Fads2 knockout versus wild-type mouse ear skin lipids (negative ion mode)

Ear skin from young adult male Fads2 knockout and wild-type C57BL/6J mice was extracted and profiled by reversed-phase LC-MS/MS lipidomics in negative ion mode, with annotation in MS-DIAL. Fads2 encodes the delta-6 desaturase. This enzyme performs the first, rate-limiting step that converts dietary linoleic and alpha-linolenic acids into arachidonic acid, EPA and DHA. Without it, tissues depend on dietary long-chain polyunsaturated fatty acids and on side routes through other desaturases.

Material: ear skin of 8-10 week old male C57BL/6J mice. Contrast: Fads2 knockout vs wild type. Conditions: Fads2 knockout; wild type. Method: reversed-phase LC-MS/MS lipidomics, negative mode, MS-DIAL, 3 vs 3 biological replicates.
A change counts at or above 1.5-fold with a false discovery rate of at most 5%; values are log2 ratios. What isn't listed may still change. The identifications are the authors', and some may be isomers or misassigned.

Of 522 compounds tested, 30 were higher and 45 lower in “Fads2 knockout” than in “wild type”.

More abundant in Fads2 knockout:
Compound,Log2 ratio,Replicates agreeing
PI 18:0_22:5,+1.9,3/3
PE O-16:1/20:5,+1.6,3/3
PE O-16:1/20:3,+1.5,3/3
PE O-18:1_20:3,+1.5,3/3
FA 24:5,+1.3,3/3
PE O-18:2_20:3,+1.2,3/3
PE O-18:2/22:5,+1.1,3/3
PE 16:0_20:5,+1.1,3/3
PI 18:1_18:1,+1.1,3/3
PI 18:1_22:5,+1.1,3/3
PE O-18:3_22:5,+1.0,3/3
PE O-16:2_20:5,+1.0,3/3
PE O-16:1/18:2,+1.0,3/3
PE 18:0_22:5,+1.0,3/3
PS 18:0_22:5,+1.0,3/3
PI 16:0_20:5,+0.9,3/3
PE 16:1_18:2,+0.9,3/3
FA 22:5,+0.9,3/3
PE O-15:1/18:2,+0.9,3/3
PI 16:1_18:2,+0.8,3/3
PI 18:0_20:2,+0.8,3/3
PI 18:1_18:2,+0.8,3/3
PE 22:1_18:2,+0.8,3/3
PC 16:0_20:5,+0.7,3/3
PE 18:1_18:2,+0.6,3/3
PC 18:0_22:5,+0.6,3/3
PI 16:0_18:2,+0.6,3/3
PE 16:1_16:1,+0.6,3/3
Cer 16:0;O3/24:1,+0.6,3/3
PS 18:1_18:2,+0.6,3/3

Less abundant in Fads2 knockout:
Compound,Log2 ratio,Replicates agreeing
PS 18:0_20:3,-2.9,3/3
PC 16:0_20:4,-2.5,3/3
PC 18:0_20:4,-2.4,3/3
PC O-16:1/20:4,-2.2,3/3
PE 24:0_20:4,-2.1,3/3
PS 18:0_20:4,-1.9,3/3
FA 20:4,-1.9,3/3
PE O-18:1/20:4,-1.9,3/3
PE 22:0_20:4,-1.8,3/3
PE 16:0_20:4,-1.8,3/3
LPC 20:4,-1.8,3/3
PE O-16:1/20:4,-1.7,3/3
LPE 20:4,-1.7,3/3
PE O-16:1/22:4,-1.6,3/3
PE 18:0_20:4,-1.6,3/3
PS 18:0_22:4,-1.5,3/3
PE 24:1_20:4,-1.5,3/3
PE 16:1_20:4,-1.5,3/3
FA 22:4,-1.4,3/3
PE O-17:1/20:4,-1.4,3/3
PE 23:0_20:4,-1.3,3/3
PC 18:2_20:4,-1.3,3/3
PE O-18:1_22:4,-1.3,3/3
PE 18:0_22:4,-1.3,3/3
PI 16:0_20:4,-1.3,3/3
PC 18:0_20:3,-1.3,3/3
PE O-15:1_20:4,-1.2,3/3
PE O-20:1_20:4,-1.2,3/3
PE 17:0_20:4,-1.2,3/3
PE 18:1_20:4,-1.2,3/3
Cer 20:0;O2/18:0,-1.1,3/3
PI 17:0_20:4,-1.0,3/3
PC O-18:1/20:4,-1.0,3/3
PC O-16:0/20:4,-1.0,3/3
PG 18:0_20:4,-1.0,3/3
Cer 18:0;O2/18:0,-1.0,3/3
PI 18:0_20:4,-0.9,3/3
PC O-16:0/22:5,-0.9,3/3
PC 18:1_20:4,-0.8,3/3
PI O-18:1/20:4,-0.8,3/3
Cer 20:0;O2/20:0,-0.7,3/3
FA 20:3,-0.7,3/3
PE O-18:2/20:4,-0.7,3/3
PS 18:1_20:2,-0.6,3/3
Cer 17:0;O2/24:0,-0.6,3/3

Phospholipids carrying arachidonate (20:4) and adrenate (22:4) fall broadly, as do free 20:4 and its lysophospholipids. This is the expected loss of the n-6 pathway downstream of delta-6 desaturation. Species with 20:5 and 22:5 chains rise, as do several ether-linked PE with 20:3 chains and some linoleate-containing species, whereas PS 18:0_20:3 and PC 18:0_20:3 fall. Mass spectrometry does not resolve double-bond positions, so the rising polyenes may be unusual isomers made by other desaturases from elongated precursors rather than the usual n-6 and n-3 forms.